nup205.S (MGC83295 protein), Xenopus laevis

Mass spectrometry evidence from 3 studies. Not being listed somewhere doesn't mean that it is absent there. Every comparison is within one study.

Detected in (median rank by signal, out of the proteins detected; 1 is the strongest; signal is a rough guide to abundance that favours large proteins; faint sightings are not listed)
• oocytes — no. 1100 of 5100 (1 study)

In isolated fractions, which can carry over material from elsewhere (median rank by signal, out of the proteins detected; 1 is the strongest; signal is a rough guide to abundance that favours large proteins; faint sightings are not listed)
• egg extract, chromatin — no. 25 of 460 (1 study)

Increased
• Ran-L43E and PEG 3350 (lamin assembly conditions) vs buffer only [sucrose gradient fraction 10 of interphase egg extract from Xenopus laevis]: 5.7x (n=3)